== Crim1 Cysteine-rich motor neuron 1 protein in Mus musculus ==

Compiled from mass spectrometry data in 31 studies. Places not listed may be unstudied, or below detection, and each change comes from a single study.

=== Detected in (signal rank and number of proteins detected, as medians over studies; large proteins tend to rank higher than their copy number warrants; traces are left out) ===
bEnd.3 cells	#1700 of 5600 (1 study)
podocytes	#3100 of 7400 (1 study)
glomeruli	#4000 of 9700 (1 study)
glomerulus	#3600 of 7400 (2 studies, 2800 to 4400)
hippocampal neurons	#4300 of 8000 (1 study)
lung fibroblasts	#4100 of 7100 (1 study)
hepatoma cells	#4700 of 8600 (1 study)
embryonic fibroblasts	#4300 of 7200 (6 studies, 3300 to 6100)
Th2 cells	#4400 of 7200 (1 study)
Hepa 1-6 cells	#4700 of 7800 (1 study)
kidney glomerulus	#5300 of 8800 (1 study)
cortical neurons	#5000 of 7700 (2 studies, 4400 to 5600)
brain	#6700 of 9900 (1 study)

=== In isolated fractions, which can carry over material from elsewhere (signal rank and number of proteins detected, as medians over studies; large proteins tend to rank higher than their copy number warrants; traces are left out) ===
9091 pancreatic cancer cells, culture medium	#480 of 2700 (1 study)
8661 pancreatic cancer cells, culture medium	#470 of 2600 (1 study)
brain endothelial cells, culture medium	#440 of 2000 (1 study)
dermal microvascular endothelial cells, extracellular vesicles	#770 of 3300 (1 study)

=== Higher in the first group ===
Compound 27 Elovl1 inhibitor (7 days) vs vehicle, in membrane fraction of bone marrow cells from INR leukemic mice co-cultured with bone marrow endothelial cells: 2.2-fold (n=3)
CD3/CD28 stimulation for 48 h vs not stimulated, Foxk1 knockout, in CD8+ T cells from wild-type mice: quantified only in KO 48 h (n=4)
4 weeks vs 1 week of age, in kidney of C57BL/6J mice: 2.1-fold (n=10)
osmotic stress (sucrose 450 mosm/L, 24 h) vs control medium, both Bpgm knockdown, in mouse embryonic fibroblast (MEF) cells: quantified only in siBPGM osmotic (n=5)
bafilomycin A1 vs mock, in MutuDC dendritic cell line from mouse: quantified only in BafA1 (n=3)
hypoxia vs normoxia, wild type, in murine T cells: 2.1-fold (n=4)

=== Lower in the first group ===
trametinib plus nintedanib (3 days) vs untreated, in secreted proteins in concentrated culture supernatant of mouse 9091 pancreatic cancer cells: 13-fold (n=3)
trametinib plus nintedanib (7 days) vs untreated, in secreted proteins in concentrated culture supernatant of mouse 9091 pancreatic cancer cells: 8-fold (n=3)
day 3 vs day 0 of reprogramming, wild-type, in mouse embryonic fibroblasts and early iPSC colonies during reprogramming with Yamanaka factors: 3.9-fold (n=3)
day 3 vs day 0 of reprogramming, CYLD-deficient, in mouse embryonic fibroblasts and early iPSC colonies during reprogramming with Yamanaka factors: 2.6-fold (n=3)
200 nM halofuginone (5 h) vs untreated, in eIF2α S/S cells, in mouse embryonic fibroblasts with wild-type eIF2α (S/S): 1.4-fold (n=2)
200 nM halofuginone (5 h) vs untreated, in eIF2α A/A cells, in mouse embryonic fibroblasts with non-phosphorylatable eIF2α (S51A, A/A): 2.1-fold (n=2)
medium from Atg7 knockout adipocytes vs medium from wild type adipocytes, both on high-fat diet, in medium conditioned for 24 h by gonadal white adipose tissue adipocytes from high-fat-diet-fed mice: 3.6-fold (n=4)
wild-type Citrobacter rodentium infection vs uninfected, in intestinal epithelial cells isolated from the colon of mice: 1.6-fold (n=2)
450 mOsm/l medium vs 350 mOsm/l control, both at 37 °C, in quiescent primary lung fibroblasts from mice, grown to confluence in culture: 1.6-fold (n=2)
32 °C vs 37 °C, both in 350 mOsm/l medium, in quiescent primary lung fibroblasts from mice, grown to confluence in culture: 1.8-fold (n=2)
BB94 vs DMSO, in conditioned medium of cultured pancreatic cancer cells derived from KPCP mouse tumors: 6-fold (n=3)
IRE1 knockout vs wild type, in murine T cells: 2.8-fold (n=3)

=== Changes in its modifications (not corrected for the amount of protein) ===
Y1020 phosphotyrosine (Q9JLL0): Fgfr2 lacking exon 18 vs full-length Fgfr2, in mouse NMuMG mammary epithelial cells stably expressing the indicated construct: 3-fold lower (n=3)
Y1034 phosphotyrosine (Q9JLL0): Fgfr2 lacking exon 18 vs full-length Fgfr2, in mouse NMuMG mammary epithelial cells stably expressing the indicated construct: 7.1-fold lower (n=3)